# Galactose versus glucose as carbon source for Streptococcus pneumoniae strain 180-15

A clinical pneumococcal strain was grown to mid-exponential phase in chemically defined RPMI medium containing either galactose or glucose as the sugar. Glucose is the preferred carbon source and represses other sugar pathways through carbon catabolite control. Galactose, which is abundant in host glycans, is broken down through the tagatose-6-phosphate (Lac) and Leloir pathways.

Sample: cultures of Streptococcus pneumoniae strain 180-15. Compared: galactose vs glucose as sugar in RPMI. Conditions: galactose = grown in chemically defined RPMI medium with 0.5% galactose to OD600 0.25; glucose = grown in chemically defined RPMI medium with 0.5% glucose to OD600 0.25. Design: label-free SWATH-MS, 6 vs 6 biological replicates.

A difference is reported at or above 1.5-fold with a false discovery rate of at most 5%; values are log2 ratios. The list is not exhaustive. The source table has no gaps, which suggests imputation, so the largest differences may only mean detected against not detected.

Of 844 proteins tested, 14 were higher and 3 lower in “galactose” than in “glucose”.

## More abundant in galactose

| gene or accession | protein name | log2 ratio | q |
| --- | --- | --- | --- |
| WP_000029272.1 | galactose-6-phosphate isomerase subunit LacA | +2.9 | 1e-08 |
| WP_000046995.1 | galactokinase | +2.7 | 4e-07 |
| lacB | Galactose-6-phosphate isomerase subunit LacB | +2.7 | 0.008 |
| WP_000177003.1 | UDP-glucose--hexose-1-phosphate uridylyltransferase | +2.4 | 2e-05 |
| WP_001229114.1 | tagatose-bisphosphate aldolase | +2.3 | 2e-08 |
| lacC | Tagatose-6-phosphate kinase | +2.3 | 6e-08 |
| WP_001151373.1 | shikimate kinase | +2.0 | 0.0009 |
| WP_099975369.1 | PTS sugar transporter subunit IIA | +1.6 | 0.02 |
| WP_000515233.1 | DUF4982 domain-containing protein | +1.3 | 0.001 |
| WP_000260636.1 | formate C-acetyltransferase | +1.3 | 0.002 |
| WP_000649422.1 | galactose mutarotase | +1.1 | 0.002 |
| WP_000673687.1 | NAD(P)H-dependent oxidoreductase | +0.9 | 0.002 |
| WP_000021978.1 | PTS mannose transporter subunit IIAB | +0.7 | 0.002 |
| WP_000917600.1 | DeoR/GlpR transcriptional regulator | +0.6 | 0.006 |

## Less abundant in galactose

| gene or accession | name | log2 ratio | q |
| --- | --- | --- | --- |
| WP_000199380.1 | NADP-dependent glyceraldehyde-3-phosphate dehydrogenase | -2.0 | 1e-08 |
| WP_001042809.1 | pyruvate kinase | -0.7 | 0.008 |
| WP_000820852.1 | ATP-dependent 6-phosphofructokinase | -0.6 | 0.002 |

The most induced proteins on galactose belong to the tagatose-6-phosphate pathway (LacA, LacB, LacC, tagatose-bisphosphate aldolase) and the Leloir pathway (galactokinase, the hexose-1-phosphate uridylyltransferase); galactose mutarotase also rises. Pyruvate formate-lyase also rises, consistent with a shift toward mixed-acid fermentation on a less preferred sugar. Non-phosphorylating NADP-dependent glyceraldehyde-3-phosphate dehydrogenase and pyruvate kinase are lower.